Rattus norvegicus Proton-activated chloride channel (Pacc1)

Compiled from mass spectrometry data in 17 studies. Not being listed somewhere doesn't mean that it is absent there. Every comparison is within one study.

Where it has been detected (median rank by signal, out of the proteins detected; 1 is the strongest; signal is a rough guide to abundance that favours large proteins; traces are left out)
  INS-1E cells [#580 of 6300 (2 studies, 570 to 590)]
  INS-1 cells [#680 of 4600 (1 study)]
  INS-1 832/13 cells [#680 of 3200 (1 study)]
  testis [#660 of 3000 (4 studies, 490 to 970)]
  cultured neuronal cells [#2800 of 6300 (1 study)]
  cortical neurons [#3000 of 4700 (1 study)]
  glomerulus [#4100 of 6200 (1 study)]
  kidney [#4500 of 7300 (3 studies, 3500 to 5000)]
  primitive heart tube [#4900 of 7100 (1 study)]

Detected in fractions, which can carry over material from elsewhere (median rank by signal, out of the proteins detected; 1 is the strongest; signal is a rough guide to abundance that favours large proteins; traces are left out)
  INS-1E cells, membranes [#340 of 9300 (1 study)]
  INS-1E cells, nucleus [#700 of 9300 (1 study)]
  L6 myoblasts, membranes [#1300 of 6200 (1 study)]

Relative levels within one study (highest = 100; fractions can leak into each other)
  testis 100, kidney 3
  fractions of INS-1E cells: membranes 100, nucleus 59, whole 52, cytoplasm 4

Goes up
  angiotumoroids of primary rat breast tumor cells co-cultured with adipose-derived microvascular fragments in low-attachment culture vs spheroids of rat adipose-derived microvascular fragments grown in low-attachment culture; angiotumoroid (tumor cells plus microvascular fragments) vs microvascular fragment spheroid: 1.7x (n=4)

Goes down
  membrane-enriched fraction of rat L6 myoblast cell line differentiated into myotubes; 3 days of differentiation vs undifferentiated myoblasts: 2.2x (n=3)
  membrane-enriched fraction of rat L6 myoblast cell line differentiated into myotubes; 7-day myotubes vs undifferentiated myoblasts: 3.2x (n=3)

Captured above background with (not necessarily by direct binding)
  streptavidin pull-downs of pacSph-labelled sphingolipid-protein complexes from Sgpl1-knockout rat Ins1E cells; UV crosslinking vs no UV, after pacSph labelling: 8.3x (n=4, technical repeats)

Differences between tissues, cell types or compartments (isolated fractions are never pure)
  Rattus norvegicus INS-1E cells; cytoplasm vs total lysate: 19x lower (n=3)
  Rattus norvegicus INS-1E cells; membrane fraction vs total lysate: 1.6x higher (n=3)
  Rattus norvegicus; testis vs liver, both fresh frozen: quantified only in testis frozen (n=4)
  Rattus norvegicus; testis vs kidney: 7.1x higher (n=4)